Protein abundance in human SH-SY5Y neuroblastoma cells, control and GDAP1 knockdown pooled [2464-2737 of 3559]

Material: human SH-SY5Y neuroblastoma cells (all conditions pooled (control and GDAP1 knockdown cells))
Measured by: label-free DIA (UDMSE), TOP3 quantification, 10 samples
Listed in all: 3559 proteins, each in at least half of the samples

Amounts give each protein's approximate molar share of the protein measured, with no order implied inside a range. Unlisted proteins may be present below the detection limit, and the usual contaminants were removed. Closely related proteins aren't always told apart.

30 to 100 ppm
gene	name
ABCB7	Iron-sulfur clusters transporter ABCB7, mitochondrial
ABI2	Abl interactor 2
ACAD9	Complex I assembly factor ACAD9, mitochondrial
ADD2	Beta-adducin
ADGRL2	Adhesion G protein-coupled receptor L2
ADPRS	ADP-ribosylhydrolase ARH3
AFAP1	Actin filament-associated protein 1
AFG2A	ATPase family gene 2 protein homolog A
AKR7A2	Aflatoxin B1 aldehyde reductase member 2
ANKRD11	Ankyrin repeat domain-containing protein 11
ANKRD18A	Ankyrin repeat domain-containing protein 18A
ANKRD26	Ankyrin repeat domain-containing protein 26
APP	Amyloid-beta precursor protein
AQR	RNA helicase aquarius
ARF6	ADP-ribosylation factor 6
ARFGAP1	ADP-ribosylation factor GTPase-activating protein 1
ARHGAP20	Rho GTPase-activating protein 20
ARHGAP21	Rho GTPase-activating protein 21
ARIH2	E3 ubiquitin-protein ligase ARIH2
ARL8A	ADP-ribosylation factor-like protein 8A
ARMC1	Armadillo repeat-containing protein 1
ARMC10	Armadillo repeat-containing protein 10
ARMCX3	Armadillo repeat-containing X-linked protein 3
ARPC5L	Actin-related protein 2/3 complex subunit 5-like protein
ASH2L	Set1/Ash2 histone methyltransferase complex subunit ASH2
ASL	Argininosuccinate lyase
ASPSCR1	Tether containing UBX domain for GLUT4
ATG4B	Cysteine protease ATG4B
ATL2	Atlastin-2
ATP2A1	Sarcoplasmic/endoplasmic reticulum calcium ATPase 1
BMS1	Ribosome biogenesis protein BMS1 homolog
C12orf57	Protein C10
CASK	Peripheral plasma membrane protein CASK
CAST	Calpastatin
CBFB	Core-binding factor subunit beta
CCDC88B	Coiled-coil domain-containing protein 88B
CCNK	Cyclin-K
CDK2	Cyclin-dependent kinase 2
CENPV	Centromere protein V
CEP250	Centrosome-associated protein CEP250
CEP83	Centrosomal protein of 83 kDa
CFAP54	Cilia- and flagella-associated protein 54
CFDP1	Craniofacial development protein 1
CHD3	Chromodomain-helicase-DNA-binding protein 3
CHP1	Calcineurin B homologous protein 1
CLPB	Mitochondrial disaggregase
CMAS	N-acylneuraminate cytidylyltransferase
CNTNAP1	Contactin-associated protein 1
CPT2	Carnitine O-palmitoyltransferase 2, mitochondrial
CUL2	Cullin-2
CYCS	Cytochrome c
DDA1	DET1- and DDB1-associated protein 1
DDX24	ATP-dependent RNA helicase DDX24
DDX27	Probable ATP-dependent RNA helicase DDX27
DHX40	Probable ATP-dependent RNA helicase DHX40
DICER1	Endoribonuclease Dicer
DLG1	Disks large homolog 1
DNAJC2	DnaJ homolog subfamily C member 2
DNAJC5	DnaJ homolog subfamily C member 5
DNM1	Dynamin-1
DNMT3A	DNA (cytosine-5)-methyltransferase 3A
DOCK10	Dedicator of cytokinesis protein 10
DPCD	Protein DPCD
DPM3	Dolichol-phosphate mannosyltransferase subunit 3
DRG2	Developmentally-regulated GTP-binding protein 2
ECI2	Enoyl-CoA delta isomerase 2
EFL1	Elongation factor-like GTPase 1
EIF2B3	Translation initiation factor eIF2B subunit gamma
EMC1	ER membrane protein complex subunit 1
EMC8	ER membrane protein complex subunit 8
EPHA2	Ephrin type-A receptor 2
ESYT2	Extended synaptotagmin-2
EXOC7	Exocyst complex component 7
EXOSC4	Exosome complex component RRP41
FAM136A	Protein FAM136A
FAT3	Protocadherin Fat 3
FBLN1	Fibulin-1
FIP1L1	Pre-mRNA 3'-end-processing factor FIP1
FLAD1	FAD synthase
FLII	Protein flightless-1 homolog
FNBP1L	Formin-binding protein 1-like
FNTA	Protein farnesyltransferase/geranylgeranyltransferase type-1 subunit alpha
GABARAPL2	Gamma-aminobutyric acid receptor-associated protein-like 2
GAD2	Glutamate decarboxylase 2
GALNT2	Polypeptide N-acetylgalactosaminyltransferase 2
GATAD2B	Transcriptional repressor p66-beta
GEMIN5	Gem-associated protein 5
GLCE	D-glucuronyl C5-epimerase
GMPR2	GMP reductase 2
GNA11	Guanine nucleotide-binding protein subunit alpha-11
GNE	Bifunctional UDP-N-acetylglucosamine 2-epimerase/N-acetylmannosamine kinase
GNG4	Guanine nucleotide-binding protein G(I)/G(S)/G(O) subunit gamma-4
GPRIN1	G protein-regulated inducer of neurite outgrowth 1
GSK3A	Glycogen synthase kinase-3 alpha
GTF3C4	General transcription factor 3C polypeptide 4
GTPBP1	GTP-binding protein 1
HARS2	Histidine--tRNA ligase, mitochondrial
HDHD2	Haloacid dehalogenase-like hydrolase domain-containing protein 2
HERC1	Probable E3 ubiquitin-protein ligase HERC1
HIBCH	3-hydroxyisobutyryl-CoA hydrolase, mitochondrial
HMBS	Porphobilinogen deaminase
HMGA1	High mobility group protein HMG-I/HMG-Y
HMGCL	Hydroxymethylglutaryl-CoA lyase, mitochondrial
HMGCS1	Hydroxymethylglutaryl-CoA synthase, cytoplasmic
HNRNPCL1	Heterogeneous nuclear ribonucleoprotein C-like 1
HS1BP3	HCLS1-binding protein 3
HSDL2	Hydroxysteroid dehydrogenase-like protein 2
HSPA6	Heat shock 70 kDa protein 6
HTT	Huntingtin
ICE1	Little elongation complex subunit 1
IFIT3	Interferon-induced protein with tetratricopeptide repeats 3
JAM3	Junctional adhesion molecule C
JPT1	Jupiter microtubule associated homolog 1
JUP	Junction plakoglobin
KHDRBS3	KH domain-containing, RNA-binding, signal transduction-associated protein 3
KIAA0825	Uncharacterized protein KIAA0825
KIAA1217	Sickle tail protein homolog
KNTC1	Kinetochore-associated protein 1
KRI1	Protein KRI1 homolog
LNPK	Endoplasmic reticulum junction formation protein lunapark
LRWD1	Leucine-rich repeat and WD repeat-containing protein 1
LSM6	U6 snRNA-associated Sm-like protein LSm6
MAB21L1	Putative nucleotidyltransferase MAB21L1
MAK16	Protein MAK16 homolog
MAP1S	Microtubule-associated protein 1S
MAP2K4	Dual specificity mitogen-activated protein kinase kinase 4
MAP3K5	Mitogen-activated protein kinase kinase kinase 5
MAP4K4	Mitogen-activated protein kinase kinase kinase kinase 4
MAP7D1	MAP7 domain-containing protein 1
MDK	Midkine
METTL13	eEF1A lysine and N-terminal methyltransferase
MMUT	Methylmalonyl-CoA mutase, mitochondrial
MORC2	ATPase MORC2
MRPL10	Large ribosomal subunit protein uL10m
MRPL19	Large ribosomal subunit protein bL19m
MRPL46	Large ribosomal subunit protein mL46
MRPL58	Large ribosomal subunit protein mL62
MRPS16	Small ribosomal subunit protein bS16m
MRPS18A	Large ribosomal subunit protein mL66
MRPS25	Small ribosomal subunit protein mS25
MTCL3	Microtubule cross-linking factor 3
MYO10	Unconventional myosin-X
MYO5A	Unconventional myosin-Va
MYOM1	Myomesin-1
NDUFA11	NADH dehydrogenase [ubiquinone] 1 alpha subcomplex subunit 11
NDUFB8	NADH dehydrogenase [ubiquinone] 1 beta subcomplex subunit 8, mitochondrial
NDUFB9	NADH dehydrogenase [ubiquinone] 1 beta subcomplex subunit 9
NDUFS6	NADH dehydrogenase [ubiquinone] iron-sulfur protein 6, mitochondrial
NF1	Neurofibromin
NFIB	Nuclear factor 1 B-type
NOSIP	Nitric oxide synthase-interacting protein
NT5C	5'(3')-deoxyribonucleotidase, cytosolic type
NT5DC1	5'-nucleotidase domain-containing protein 1
NUB1	NEDD8 ultimate buster 1
NUDT2	Bis(5'-nucleosyl)-tetraphosphatase [asymmetrical]
NUDT4B	Diphosphoinositol polyphosphate phosphohydrolase NUDT4B
NUP35	Nucleoporin NUP35
NUP50	Nuclear pore complex protein Nup50
OFD1	Centriole and centriolar satellite protein OFD1
OGT	UDP-N-acetylglucosamine--peptide N-acetylglucosaminyltransferase 110 kDa subunit
P3H1	Prolyl 3-hydroxylase 1
PARG	Poly(ADP-ribose) glycohydrolase
PAXX	Protein PAXX
PCID2	PCI domain-containing protein 2
PCYT2	Ethanolamine-phosphate cytidylyltransferase
PDCL	Phosducin-like protein
PHAX	Phosphorylated adapter RNA export protein
PHOX2A	Paired mesoderm homeobox protein 2A
PIGT	GPI-anchor transamidase component PIGT
PIK3C2B	Phosphatidylinositol 4-phosphate 3-kinase C2 domain-containing subunit beta
PIP4K2B	Phosphatidylinositol 5-phosphate 4-kinase type-2 beta
PLCB3	1-phosphatidylinositol 4,5-bisphosphate phosphodiesterase beta-3
PLXNB2	Plexin-B2
PNPO	Pyridoxine-5'-phosphate oxidase
POGZ	Pogo transposable element with ZNF domain
POLR1A	DNA-directed RNA polymerase I subunit RPA1
POP1	Ribonucleases P/MRP protein subunit POP1
PPM1F	Protein phosphatase 1F
PPP1R8	Nuclear inhibitor of protein phosphatase 1
PPP2R2C	Serine/threonine-protein phosphatase 2A 55 kDa regulatory subunit B gamma isoform
PPP4R2	Serine/threonine-protein phosphatase 4 regulatory subunit 2
PRKACB	cAMP-dependent protein kinase catalytic subunit beta
PRPSAP1	Phosphoribosyl pyrophosphate synthase-associated protein 1
PRRC1	Protein PRRC1
PSMD9	26S proteasome non-ATPase regulatory subunit 9
PTPN23	Tyrosine-protein phosphatase non-receptor type 23
PWP2	Periodic tryptophan protein 2 homolog
PYGM	Glycogen phosphorylase, muscle form
QKI	KH domain-containing RNA-binding protein QKI
QSOX2	Sulfhydryl oxidase 2
RAB1B	Ras-related protein Rab-1B
RAB32	Ras-related protein Rab-32
RAB5B	Ras-related protein Rab-5B
RAB8A	Ras-related protein Rab-8A
RAP1GAP	Rap1 GTPase-activating protein 1
RASGRF2	Ras-specific guanine nucleotide-releasing factor 2
RB1	Retinoblastoma-associated protein
RBBP6	E3 ubiquitin-protein ligase RBBP6
RBM17	Splicing factor 45
RBM22	Pre-mRNA-splicing factor RBM22
RBM3	RNA-binding protein 3
RGPD3	RanBP2-like and GRIP domain-containing protein 3
RHOT1	Mitochondrial Rho GTPase 1
RIDA	2-iminobutanoate/2-iminopropanoate deaminase
RIPK1	Receptor-interacting serine/threonine-protein kinase 1
RNASEH2A	Ribonuclease H2 subunit A
ROCK1	Rho-associated protein kinase 1
ROCK2	Rho-associated protein kinase 2
RPRD1B	Regulation of nuclear pre-mRNA domain-containing protein 1B
RRAS2	Ras-related protein R-Ras2
RSF1	Remodeling and spacing factor 1
SARM1	NAD(+) hydrolase SARM1
SCAMP2	Secretory carrier-associated membrane protein 2
SCRN3	Secernin-3
SEC23A	Protein transport protein Sec23A
SEC62	Translocation protein SEC62
SEPTIN10	Septin-10
SERINC1	Serine incorporator 1
SIN3A	Paired amphipathic helix protein Sin3a
SMAD9	Mothers against decapentaplegic homolog 9
SMPD4	Sphingomyelin phosphodiesterase 4
SPAG7	Sperm-associated antigen 7
SPEN	Msx2-interacting protein
SSR1	Translocon-associated protein subunit alpha
STAG2	Cohesin subunit SA-2
STAMBP	STAM-binding protein
STAU1	Double-stranded RNA-binding protein Staufen homolog 1
STAU2	Double-stranded RNA-binding protein Staufen homolog 2
STRN4	Striatin-4
STX1A	Syntaxin-1A
SUPV3L1	ATP-dependent RNA helicase SUPV3L1, mitochondrial
SYAP1	Synapse-associated protein 1
SYNJ2	Synaptojanin-2
SYP	Synaptophysin
SYT1	Synaptotagmin-1
TCEAL5	Transcription elongation factor A protein-like 5
TDRD1	Tudor domain-containing protein 1
TENM3	Teneurin-3
TEP1	Telomerase protein component 1
TFAP2B	Transcription factor AP-2-beta
TGOLN2	Trans-Golgi network integral membrane protein 2
THOC2	THO complex subunit 2
TIMELESS	Protein timeless homolog
TIMM8B	Mitochondrial import inner membrane translocase subunit Tim8 B
TJP1	Tight junction protein 1
TLE1	Transducin-like enhancer protein 1
TMEM229A	Transmembrane protein 229A
TMX2	Thioredoxin-related transmembrane protein 2
TRAPPC3	Trafficking protein particle complex subunit 3
TRIM2	Tripartite motif-containing protein 2
TRIP12	E3 ubiquitin-protein ligase TRIP12
TRMT6	tRNA (adenine(58)-N(1))-methyltransferase non-catalytic subunit TRM6
TTC1	Tetratricopeptide repeat protein 1
UBE2Z	Ubiquitin-conjugating enzyme E2 Z
UBE3C	Ubiquitin-protein ligase E3C
UBLCP1	Ubiquitin-like domain-containing CTD phosphatase 1
UCHL3	Ubiquitin carboxyl-terminal hydrolase isozyme L3
USP40	Ubiquitin carboxyl-terminal hydrolase 40
USP8	Ubiquitin carboxyl-terminal hydrolase 8
UTP14A	U3 small nucleolar RNA-associated protein 14 homolog A
UTP14C	U3 small nucleolar RNA-associated protein 14 homolog C
VASP	Vasodilator-stimulated phosphoprotein
VCPIP1	Deubiquitinating protein VCPIP1
VPS4B	Vacuolar protein sorting-associated protein 4B
WASL	Actin nucleation-promoting factor WASL
WDFY1	WD repeat and FYVE domain-containing protein 1
WDHD1	WD repeat and HMG-box DNA-binding protein 1
WDR3	WD repeat-containing protein 3
WTAP	Pre-mRNA-splicing regulator WTAP
YARS2	Tyrosine--tRNA ligase, mitochondrial
YBX2	Y-box-binding protein 2
YLPM1	YLP motif-containing protein 1
YME1L1	ATP-dependent zinc metalloprotease YME1L1
ZC3H11A	Zinc finger CCCH domain-containing protein 11A